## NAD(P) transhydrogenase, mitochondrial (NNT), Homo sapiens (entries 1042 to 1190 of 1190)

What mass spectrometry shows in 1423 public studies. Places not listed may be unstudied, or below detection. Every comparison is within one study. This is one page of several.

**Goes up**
- differentiation day 4 (96 h) vs proliferating myoblasts (day -1), in immortalized human KM155C25 skeletal muscle satellite cells: 1.7x (n=3)
- hepatocellular carcinoma vs intrahepatic cholangiocarcinoma on normal liver, in fresh-frozen tumour tissue from patients with liver or bile duct cancers: 2.9x (n=6)
- day 15 of differentiation vs day 0, wild type, in human LUHMES cells differentiated towards neurons in culture: 1.7x (n=3)
- CL1-5 cell line vs CL1-0 cell line, in membrane proteins from human lung adenocarcinoma cell lines: quantified only in CL1-5 (n=3)
- long-term estrogen-deprived (LTED) vs parental, both serum-starved and unstimulated, in human MCF7 breast cancer cells: 1.7x (n=3)
- tamoxifen-resistant (TAMR) vs parental, both serum-starved and unstimulated, in human MCF7 breast cancer cells: 2.4x (n=3)
- long-term estrogen-deprived (LTED) cells in their own estrogen-free medium vs parental cells in normal medium, in human MCF7 breast cancer cells: 1.9x (n=3)
- tamoxifen-resistant (TAMR) cells with 4-hydroxytamoxifen vs parental cells in normal medium, in human MCF7 breast cancer cells: 2.5x (n=3)
- long-term estrogen deprivation vs parental regular medium, in human MCF7 breast cancer cells: 2.1x (n=3)
- palbociclib (7 days) vs DMSO, in serum-containing medium, in human MDA-MB-231 breast cancer cells: 1.5x (n=2)
- palbociclib (7 days) vs DMSO, serum-free medium for the last 24 h, in human MDA-MB-231 breast cancer cells: 1.5x (n=3)
- WEHI-092 (6 h) vs DMSO, in human MDA-MB-231 breast cancer cells: 1.5x (n=5)
- radioresistant vs parental (radiosensitive), in human MDA-MB-231 triple-negative breast cancer cells: 1.5x (n=3)
- 100 nM crenolanib vs DMSO control, in human MOLM-14 acute myeloid leukemia cells: 1.4x (n=3)
- differentiation time point 10 vs time point 1, in human iPSC-derived patterned motor neurons: 4.1x (n=2)
- differentiation medium vs proliferation medium, in immortalized human skeletal muscle cells (7304.1 line) in differentiation medium vs immortalized human skeletal muscle cells (7304.1 line) in proliferation medium: 5.7x (n=3)
- ALKAL2 with lorlatinib vs ALKAL2 alone, 24 h, in human NB1 neuroblastoma cells: 1.3x (n=2)
- RMC-7977 (168 h) vs DMSO, in human PANC-1 pancreatic cancer cells: 1.7x (n=3)
- 500 nM brequinar (7 days) vs DMSO, in human PaTu-8902 pancreatic cancer cells: 1.4x (n=3)
- 5 uM brequinar (24 h) vs DMSO, in human PaTu-8988T pancreatic cancer cells: 1.5x (n=3)
- day 8 vs day 0 of neuronal induction, 2D culture, in human ReNcell neural stem cells differentiated into neurons: 2.1x (n=2)
- day 18 vs day 0 of neuronal induction, 2D culture, in human ReNcell neural stem cells differentiated into neurons: 2.9x (n=2)
- day 3 vs day 0 of neuronal induction, 3D culture, in human ReNcell neural stem cells differentiated into neurons: 1.7x (n=2)
- day 8 vs day 0 of neuronal induction, 3D culture, in human ReNcell neural stem cells differentiated into neurons: 2.2x (n=2)
- day 18 vs day 0 of neuronal induction, 3D culture, in human ReNcell neural stem cells differentiated into neurons: 2.6x (n=2)
- retinoic acid in 10% FBS for 6 days vs undifferentiated, in human SH-SY5Y neuroblastoma cells: 1.6x (n=3)
- long-term endurance training vs untrained, in men, in vastus lateralis skeletal muscle of adult men: 1.4x (n=9)
- long-term endurance training vs untrained, in women, in vastus lateralis skeletal muscle of adult women: 1.7x (n=8)
- 2 days after wounding vs 1 day after wounding, in full-thickness skin biopsies from leg wounds of healthy older adults: 1.5x (n=14)
- 500 nM decitabine vs untreated, in human SKOV3-IP1 ovarian cancer cells: 3.8x (n=3)
- 8 days vs 0 min of differentiation, in human pluripotent stem cells differentiating into cerebral organoids: 1.7x (n=4)
- FB23-2 (8 µM, 24 h) vs DMSO, in patient-derived SU-DIPGXIII diffuse midline glioma cells: 1.9x (n=3)
- oxaliplatin vs untreated, both with scramble siRNA, in human SW620 colorectal cancer cells: 1.7x (n=3)
- SW620 vs SW480 cells, in human SW620 colorectal adenocarcinoma cells vs human SW480 colorectal adenocarcinoma cells: 2.4x (n=3)
- day 90 vs day 60, in intact dorsal forebrain-enriched telencephalic organoids grown from human H9 embryonic stem cells: 1.3x (n=3)
- MVA infection (12 h) vs mock-infected (12 h), in PMA-differentiated human THP-1 macrophages: 1.5x (n=2)
- MVA infection with cytosine arabinoside (12 h) vs mock-infected (12 h), in PMA-differentiated human THP-1 macrophages: 1.3x (n=2)
- PMA-differentiated M0 macrophages vs undifferentiated THP-1 monocytes, in PMA-differentiated human THP-1 macrophages vs human THP-1 cells: 2.6x (n=3)
- H2O2 (60 min) vs untreated, in chromatin fraction of human U2OS cells: 3.8x (n=4)
- DON vs untreated, in human U937 promonocytic cells: 1.3x (n=3)
- DON plus prostratin vs untreated, in human U937 promonocytic cells: 1.3x (n=3)

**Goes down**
- EBV infection (2 days) vs uninfected, in primary B cells isolated from human peripheral blood and cultured: 1.6x (n=3)
- EBV infection (4 days) vs uninfected, in primary B cells isolated from human peripheral blood and cultured: 1.8x (n=3)
- hESC-macrophage engraftment vs no macrophages, day 3, in engineered cardiac microtissues from human embryonic stem cell-derived cardiomyocytes and fibroblasts: 1.7x (n=7)
- 12 h after BCR stimulation vs before stimulation, in primary chronic lymphocytic leukemia B cells from peripheral blood of patients, cultured ex vivo: 1.7x (n=6)
- 24 h after BCR stimulation vs before stimulation, in primary chronic lymphocytic leukemia B cells from peripheral blood of patients, cultured ex vivo: 1.7x (n=6)
- 48 h after BCR stimulation vs before stimulation, in primary chronic lymphocytic leukemia B cells from peripheral blood of patients, cultured ex vivo: 2x (n=6)
- 96 h after BCR stimulation vs before stimulation, in primary chronic lymphocytic leukemia B cells from peripheral blood of patients, cultured ex vivo: 1.8x (n=6)
- FBL knockdown vs scrambled control, 96 h, in cultured human cells: 1.3x (n=3)
- 5 µM FRB44 vs untreated, in patient-derived GNS166 glioma stem cells cultured as adherent neural stem cell cultures: 1.6x (n=4)
- 5 µM FRB56 vs untreated, in patient-derived GNS166 glioma stem cells cultured as adherent neural stem cell cultures: 1.5x (n=4)
- IL-1β vs vehicle control, in human HaCaT keratinocyte cell pellets: 1.6x (n=5)
- USP18 knockout vs wild type, both treated with IFN, in human HAP1 cells: 1.5x (n=3)
- IFNα2a vs untreated, in USP18 knockout, in human HAP1 cells: 1.5x (n=3)
- MLN4924 vs DMSO in complete medium, in human HEK293T cells: 3.1x (n=4)
- HNF4A DNA-binding domain deletion vs wild type, at day 16, in immature hepatocytes (day 16 of differentiation) derived from human embryonic stem cells: 2.3x (n=4)
- PSTK knockout vs wild type, in human HT-1080 cells: 1.8x (n=5)
- 25 µM mitragynine (24 h) vs DMSO vehicle, in human HT-29 colorectal adenocarcinoma cells: 2.3x (n=5)
- 50 µM mitragynine (24 h) vs DMSO vehicle, in human HT-29 colorectal adenocarcinoma cells: 1.9x (n=5)
- iPSC 201B7 vs parental dermal fibroblasts, in human induced pluripotent stem cells 201B7 vs human dermal fibroblasts HDF1388 in culture: 5x (n=3)
- Crohn's disease vs healthy control, in intestinal biopsies (ileum or colon) from newly diagnosed, treatment-naive patients and healthy controls: 2.1x (n=67)
- day 4 of differentiation vs day 0 iPSCs, in human Ff-I01 iPSCs differentiated into hepatocyte-like cells in 2D culture: 1.5x (n=2)
- chronic BRAF-inhibitor resistant vs parental, both DMSO-treated, in human K029A melanoma cells: 2.4x (n=3)
- MYLIP knockdown vs non-targeting control, in lysosomes isolated by Lyso-IP from human K562 CRISPRi cells (total lysosomal extract): 1.4x (n=3)
- diabetic kidney disease vs non-diseased kidney, in formalin-fixed paraffin-embedded kidney explant tissue from humans: 1.8x (n=5)
- hepatocellular carcinoma tumor vs adjacent non-tumor tissue, in liver tissue from patients with hepatocellular carcinoma: 2.2x (n=124)
- lymphocyte-rich hepatocellular carcinoma vs adjacent normal tissue, in formalin-fixed paraffin-embedded liver tissue from patients with hepatocellular carcinoma: 2.1x (n=13)
- LNCaP prostate cancer cells vs benign RWPE-1 cells, both in MEM, in human LNCaP prostate cancer cells vs human RWPE-1 benign prostate epithelial cells: quantified only in RWPE-1 MEM (n=3)
- TR-57 (150 nM, 48 h) vs DMSO vehicle, in human MDA-MB-231 triple-negative breast cancer cells: 2.9x (n=11)
- formalin-fixed paraffin-embedded vs fresh frozen preservation, in WHO grade I meningioma tumour tissue from patients: 2.6x (n=8)
- 100 nM crenolanib vs DMSO control, in extracellular vesicles secreted by human MOLM-14 acute myeloid leukemia cells: 1.8x (n=3)
- 10 nM crenolanib plus 50 nM HPI-1 vs DMSO control, in extracellular vesicles secreted by human MOLM-14 acute myeloid leukemia cells: 1.6x (n=3)
- pancreatoblastoma vs normal, in formalin-fixed paraffin-embedded pancreas tissue from people: 1.6x (n=9)
- pancreatic ductal adenocarcinoma vs normal, in formalin-fixed paraffin-embedded pancreas tissue from people: 1.9x (n=9)
- PC3 prostate cancer cells vs benign RWPE-1 cells, both in MEM, in human PC3 prostate cancer cells vs human RWPE-1 benign prostate epithelial cells: 1.9x (n=3)
- 48 h after enzymatic dissociation vs undissociated monolayer, in human induced pluripotent stem cell-derived retinal pigment epithelium monolayers: 1.4x (n=3)
- periprosthetic joint infection vs non-infectious arthroplasty failure, in sonicate fluid from arthroplasty components removed at revision surgery from people: 1.8x (n=24)
- primary ciliary dyskinesia vs cystic fibrosis before therapy, in sputum of adults and adolescents: 2x (n=29)
- chronic vs acute stimulation at day 6, in in vitro stimulated primary human T cells: 2.2x (n=3)
- chronic vs acute stimulation at day 8, in in vitro stimulated primary human T cells: 2.3x (n=3)

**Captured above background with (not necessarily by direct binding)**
- FLAG-SPSB1 pull-down vs empty vector pull-down, in anti-FLAG pull-downs from human 293FT cells: 13x (n=4)
- biotin-labelled surface pull-down vs no-biotin control, in surface-biotinylated proteins from immortalized human astrocyte cell line: quantified only in Astro biotin (n=3)
- COX4-Flag pull-down vs COA7 knockout control, in anti-FLAG pull-downs from human cultured cells: 4.5x (n=3)
- TMEM126A-Flag pull-down vs wild-type control, digitonin, in anti-FLAG pull-downs from human cultured cells: quantified only in TMEM126A-Flag Dig (n=3)
- ATP5A pull-down vs mitochondrial-targeted control, empty vector, DMSO, in streptavidin pull-downs of mitochondrial fractions from human cultured cells expressing TurboID (BF) fusions: 3.5x (n=3)
- x-alk-IAA probe with UV vs DMSO vehicle, in neutravidin pull-downs of clicked probe-labeled proteins from human epithelial cancer cells: quantified only in x-alk-IAA UV (n=4)
- x-alk-TA probe with UV vs without UV, in neutravidin pull-downs of clicked probe-labeled proteins from human epithelial cancer cells: 2.3x (n=4)
- BirA*-GR pull-down vs BirA* alone, both vehicle-treated, in BioID streptavidin pull-downs of BirA*-GR from human Flp-In T-REx 293 cells vs streptavidin pull-downs of BirA* control from human Flp-In T-REx 293 cells: 9.6x (n=2)
- BirA-ADAR1 p110 vs BirA-GFP, both poly(I:C) treated, in BioID proximity-labeling pull-downs from human Flp-In T-REx 293 cells: quantified only in p110 poly(I:C) (n=3)
- V5-MOSPD2 pull-down vs untagged control pull-down, in anti-V5 nanobody pull-downs from Toxoplasma gondii ME49-infected human foreskin fibroblasts: quantified only in V5-MOSPD2 bait (n=2)
- GFP-METTL9 pull-down vs GFP alone, in GFP-Trap pull-downs from human HEK-293 T-REx Flp-In cells: 12x (n=3)
- COX4-FLAG pull-down vs untagged control, in anti-FLAG pull-downs from human HEK293 cells: quantified only in COX4-FLAG WT (n=3)
- MTS-APEX2 labelling pull-down vs negative control, in streptavidin pull-downs of biotin-labelled proteins from human HEK293 cells expressing mitochondrial matrix-targeted APEX2: 9.8x (n=3)
- SFB-FAM134B pull-down vs SFB-empty pull-down, both with non-targeting siRNA, in pull-downs of SFB-tagged proteins from human HEK293T cells: 3.5x (n=3)
- AIFM1-HA pull-down vs mock, in anti-HA pull-downs from human HEK293T AIFM1 knockout cells: quantified only in AIFM1-HA (n=4)
- SunTag-tagged PFN1 C71G vs untagged PFN1 C71G, in streptavidin pull-downs from methanol-fixed human HEK293T cells expressing profilin 1 variants, labelled in trans with antibody-APEX2: 3.2x (n=3)
- AFG3L2-His pull-down vs cells without His-tagged bait, in anti-His pull-downs from human HEK293T Flp-In T-REx cells after DSP cross-linking and digitonin lysis: 9.6x (n=4)
- AFG3L2 E408Q-His pull-down vs cells without His-tagged bait, in anti-His pull-downs from human HEK293T Flp-In T-REx cells after DSP cross-linking and digitonin lysis: 6.3x (n=4)
- NDP52 IP vs control IP, both irradiated, in human Group 3 medulloblastoma cells: 3x (n=3)
- Ac4GalNAz-labelled pull-down vs vehicle (DMSO) pull-down, in streptavidin pull-downs of newly synthesized extracellular matrix proteins from human NCI-H358 lung carcinoma cell tumoroids: 2.9x (n=4)
- 3D spheres enriched for cancer stem cells vs adherent 2D culture, in primary high-grade serous ovarian cancer cells derived from patient ascites and cultured ex vivo: 1.9x (n=10)
- probe 2 vs Navtemadlin alone without probe, in streptavidin-enriched proteins from human SJSA-1 cells photo-crosslinked with clickable probes: 3.2x (n=4)
- PP-2 probe (5 µM) vs null probe (20 µM), in biotin-azide Neutravidin pull-downs of photo-crosslinked probe-labelled proteins from human SJSA-1 cells: 3.4x (n=4)
- NS4B BioID vs negative control, in BioID proximity-labelled proteins from human T-REx HEK293 cells: 4.6x (n=4)
- biotin-labelled surface pull-down vs no-biotin control, in surface-biotinylated proteins from human U-87 MG glioblastoma cells: quantified only in U87 biotin (n=3)

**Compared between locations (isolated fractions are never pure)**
- adipocyte-fraction EVs vs stromal vascular fraction EVs, in Homo sapiens extracellular vesicles: 3.7x higher (n=11)
- primary adipocytes vs stromal vascular fraction, in Homo sapiens: 1.7x higher (n=7)
- density fraction 7 (mitochondria-enriched EVs) vs fraction 4 (endo-lysosomal-enriched EVs), in extracellular vesicles isolated by density gradient from postmortem brain tissue of individuals with Alzheimer's disease: 4.5x higher (n=8)
- density fraction 8 vs fraction 1, in extracellular vesicles isolated by density gradient from postmortem brain tissue of individuals with Alzheimer's disease: 16x higher (n=5)
- membrane/organelle fraction vs cytosol, resting cells, in Homo sapiens CD4+ T cells: 3.4x higher (n=3)
- cortical plate vs ventricular zone, in microdissected layers of human developing neocortex: 2x higher (n=4, technical repeats)
- nucleus vs cytoplasm in mock-infected cells, in Homo sapiens cultured cells: 7.8x lower (n=4)
- embryonic stem cells vs foreskin fibroblasts, in Homo sapiens: 6x lower (n=3)
- fibroblasts vs embryonic stem cells, in Homo sapiens: 4.1x higher (n=3)
- fibroblasts vs iPSCs, in Homo sapiens: 3.7x higher (n=3)
- foreskin fibroblasts vs H9 embryonic stem cells, in Homo sapiens: 2.4x higher (n=3)
- foreskin fibroblasts vs HS980 embryonic stem cells, in Homo sapiens: 2.5x higher (n=3)
- nuclear vs cytoplasmic fraction, mock-infected, in Homo sapiens foreskin fibroblasts: 1.7x lower (n=3)
- immortalized HCMEC/D3 cells vs primary HBMVEC, in Homo sapiens: 1.6x lower (n=3)
- HCT116 vs HCT15 cells, both with BSA vehicle, in Homo sapiens: quantified only in HCT15 BSA (n=6)
- microsomes vs cell lysate, in human HEK293T cells expressing cleavable epitope-tagged REEP5: 2.9x lower (n=3)
- microsomes vs cell lysate, in human HEK293T cells expressing cleavable epitope-tagged SEC61b: 2.6x lower (n=3)
- hepatic stellate cells vs hepatocytes, in Homo sapiens: 11x lower (n=3)
- HLE cells vs PH5CH hepatocytes, in Homo sapiens: 4.9x lower (n=3)
- HT-29 cells vs iPSCs, in Homo sapiens: 2.2x higher (n=3)
- HUVECs vs iPSCs, in Homo sapiens: 5.5x higher (n=3)
- 30,000 g pellet vs 10,000 g pellet, in extracellular vesicles from conditioned medium of human Jurkat cells: 4.9x lower (n=3)
- 100,000 g pellet vs 10,000 g pellet, in extracellular vesicles from conditioned medium of human Jurkat cells: 5.5x lower (n=3)
- KURAMOCHI vs OVSAHO cells, in Homo sapiens: 2.2x lower (n=6)
- KURAMOCHI vs NIHOVCAR3 cells, in Homo sapiens: 2.4x higher (n=6)
- liver sinusoidal endothelial cells vs hepatocytes, in Homo sapiens: 36x lower (n=3)
- MoVes vs small EVs, in extracellular vesicles from human MDA-MB-231 breast cancer cells: 130x higher (n=3)
- nucleus vs whole cell input, in human neural stem cells: 2.1x lower (n=4)
- hSYN1::dTomato+ neurons vs SOX2::EGFP+ progenitors at day 60, in Homo sapiens: 1.7x higher (n=3)
- hSYN1::dTomato+ neurons vs SOX2::EGFP+ progenitors at day 90, in Homo sapiens: 1.7x higher (n=3)
- hSYN1::dTomato+ neurons vs SOX2::EGFP+ progenitors at day 120, in Homo sapiens: 1.4x higher (n=3)
- stroma vs tumor epithelium, in Homo sapiens: 2.5x lower (n=15)
- large EVs vs small EVs, both from non-demented controls, in Homo sapiens prefrontal cortex: 11x higher (n=3, technical repeats)
- RKO cells vs iPSCs, in Homo sapiens: 10x lower (n=3)
- SCC-25 cells vs HSC-6 cells, in Homo sapiens: 5.2x higher (n=3)
- small extracellular vesicles vs cell lysate, in human SW480 colorectal cancer cells: quantified only in SW480 lysate (n=3)
- small membrane-bound remnants vs cell lysate, in human SW480 colorectal cancer cells: 18x lower (n=3)
- small membrane-bound remnants vs cell lysate, in human SW620 colorectal cancer cells: 27x lower (n=3)
- extruded nanovesicles vs whole cell lysate, in Homo sapiens trophectoderm stem cells: 3.1x higher (n=5)
- extracellular vesicles vs whole cell lysate, in Homo sapiens trophectoderm stem cells: 6.3x lower (n=6)
- type 2 vs type 1 fibres, before training, in Homo sapiens: 1.7x lower (n=4)
- white matter vs cortex in control brain, in laser-microdissected formalin-fixed post-mortem human brain tissue: 2x lower (n=3)

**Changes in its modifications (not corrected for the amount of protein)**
- K956 acetylation (Q13423): HDAC3 knockout with catalytically inactive HDAC3 vs wild type, in human HAP1 cells: 1.4x lower (n=3)
- Y288 phosphotyrosine (Q13423): CRP-XL (10 µg/ml, 5 min) vs resting, in washed blood platelets from healthy adult volunteers: 1.6x lower (n=5)